# ACE (Angiotensin-converting enzyme), Sus scrofa [F1RRW5]

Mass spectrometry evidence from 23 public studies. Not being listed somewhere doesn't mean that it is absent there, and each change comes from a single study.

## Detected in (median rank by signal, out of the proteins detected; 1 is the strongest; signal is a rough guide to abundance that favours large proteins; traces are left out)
- ileal contents: #12 of 270 (1 study)
- sperm: #61 of 1800 (1 study)
- sperm: #100 of 1700 (1 study)
- kidney: #160 of 3300 (1 study)
- glomerulus: #120 of 1400 (1 study)
- lung: #280 of 4600 (1 study)
- blood plasma: #190 of 1000 (1 study)
- lung lower lobe: #400 of 3200 (1 study)
- lung upper lobe: #430 of 2900 (1 study)
- lung: #670 of 4200 (2 studies, 400 to 950)
- jejunum: #820 of 3500 (1 study)
- jejunum: #700 of 1300 (1 study)
- endometrium: #1700 of 5100 (1 study)
- left atrium: #1900 of 5200 (1 study)
- breast: #1200 of 2200 (1 study)
- right ventricle: #2200 of 5000 (1 study)
- right atrium: #2500 of 5200 (1 study)
- left ventricle: #2600 of 5000 (1 study)
- caudate nucleus: #3300 of 5100 (1 study)
- longissimus dorsi muscle: #3500 of 5100 (1 study)

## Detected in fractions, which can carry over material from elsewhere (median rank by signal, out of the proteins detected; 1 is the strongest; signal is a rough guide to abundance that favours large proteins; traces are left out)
- oviductal fluid, extracellular vesicles: #25 of 180 (1 study)
- seminal plasma, extracellular vesicles: #140 of 1500 (4 studies, 39 to 240)
- blood plasma, depleted of abundant proteins: #290 of 1100 (1 study)

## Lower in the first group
- abdominal sepsis with early APRV vs sham laparotomy, in blood plasma of female Yorkshire pigs depleted of abundant proteins, 36 h into the experiment: 1.7× (n=4)
- PEDV infection vs uninfected control, in jejunum of 7-day-old piglets: 3.6× (n=7)

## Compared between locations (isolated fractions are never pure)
- jejunum vs proximal colon, in gastrointestinal mucus of adult pig: 1.5× higher (n=3)